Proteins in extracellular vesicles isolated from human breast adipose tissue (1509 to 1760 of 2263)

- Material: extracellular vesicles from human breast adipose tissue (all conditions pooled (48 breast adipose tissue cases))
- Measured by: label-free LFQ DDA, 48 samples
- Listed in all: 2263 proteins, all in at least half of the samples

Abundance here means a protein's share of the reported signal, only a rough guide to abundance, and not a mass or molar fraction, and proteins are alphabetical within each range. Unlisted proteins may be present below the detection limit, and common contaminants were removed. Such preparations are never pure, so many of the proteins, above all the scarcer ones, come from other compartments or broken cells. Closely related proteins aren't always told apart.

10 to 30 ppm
- ACSS3
- ADA
- ADSL
- AFM
- ALDH1A3
- AMDHD2
- ANGPTL2
- AP1G1
- APEX1
- APOC2
- ARFGEF2
- ARHGDIB
- ARHGEF2
- ARL1
- ARL2
- ARL3
- ARL8B
- ARMC8
- ARRB1
- ATG4B
- ATP1B1
- ATP5MF
- ATP5PD
- BCAP29
- CAPN5
- CCN5
- CDC42BPB
- CDH13
- CISD2
- COMMD3
- COMMD9
- COTL1
- CPB2
- CTNNB1
- CTNND1
- CUL4A
- CYRIB
- DAD1
- DDR2
- DHRS7B
- DHX29
- DSP
- ECH1
- EHHADH
- EIF2B3
- EIF2B5
- EIF3H
- EIF3M
- EIPR1
- ELMO1
- EML3
- EPM2A
- EPS15
- EPX
- EXOC1
- EXOC6B
- EXOC8
- FIG4
- FKBP5
- FLAD1
- GALE
- GBF1
- GCA
- GGT1/GGT3P
- GLO1
- GLRX3
- GMPR2
- GNG5
- GOLPH3
- GORASP2
- GP1BA
- GRK2
- GRN
- GRWD1
- GSTM5
- GSTT1
- H6PD
- HDAC6
- HEXB
- HLA-DPA1
- HMGCL
- HNRNPD
- HNRNPH1
- HNRNPM
- HSPA2
- HSPA9
- ICAM1
- IFIT1
- IGHV1-69
- IGLV8-61
- IMMT
- IST1
- ITGA6
- ITGA7
- ITPK1
- KANK4
- KDSR
- LCN2
- LEP
- LMOD1
- LPAR1
- LPCAT3
- LRG1
- LRRN4CL
- MAP1B
- MCCC1
- MELTF
- MFAP4
- MINK1
- MOB2
- MPI
- MROH1
- MUC1
- MVD
- MYL9
- MYO18A
- MYO1F
- MYO5A
- MYO6
- NDUFA4
- NDUFS1
- NFKB1
- NPL
- NUDCD2
- NUP133
- NUP205
- NUP43
- NUP93
- NUP98
- OAS1
- OTUD7B
- OXCT1
- PALLD
- PANK2
- PAPSS1
- PCOLCE2
- PDGFRL
- PDLIM5
- PDLIM7
- PGGT1B
- PGM2L1
- PHKA2
- PIK3C2B
- PIK3R1
- PLIN3
- PLPBP
- PLSCR4
- PLXDC2
- PPP2R5D
- PPP3CA
- PRPSAP1
- PSMB2
- PSME2
- PTMA
- PTPRF
- PYCR3
- PYGM
- RAB12
- RAB2B
- RAB34
- RAB4A
- RAB4B
- RCN3
- RDH14
- RNASE1
- ROCK1
- RPL17
- RPL24
- RPL26/RPL26L1
- RPL27
- RPS13
- RPS17
- RPS25
- SAA1
- SBF1
- SDC2
- SERPINA4
- SERPINB1
- SFPQ
- SH3GLB1
- SIPA1
- SIRPA
- SLC12A4/SLC12A6
- SLC14A1
- SLC16A7
- SLC25A1
- SLC25A11
- SLC2A3/SLC2A14
- SLC35F6
- SMS
- SNAP23
- SNRPD1
- SNU13
- SNX5
- SRP68
- SRPX
- SRSF1
- SRSF3
- STAT5B
- STBD1
- STRN
- STRN3
- STT3B
- STX4
- STX8
- SUB1
- TBC1D15
- TBC1D17
- TGFBRAP1
- TGOLN2
- THEMIS2
- THNSL2
- THYN1
- TKFC
- TM9SF3
- TMED5
- TNPO2
- TNPO3
- TRAPPC1
- TRAPPC9
- UBE2G2
- UCHL1
- UCHL5
- VCPIP1
- VLDLR
- VPS33A
- VPS36
- VPS39
- VPS51
- VPS8
- VSIG4
- WARS1
- WASHC4
- WASHC5
- WDR26
- YKT6
- ZC3HAV1L
- ZFYVE21
- ZZEF1

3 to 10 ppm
- AP3S1
- ARPC5
- CUL3
- GBP1
- GSK3A
- KLKB1
- NUP160
- PTBP1
- RANBP2
- SPARC
- TBXAS1
- TRAPPC3
- VPS25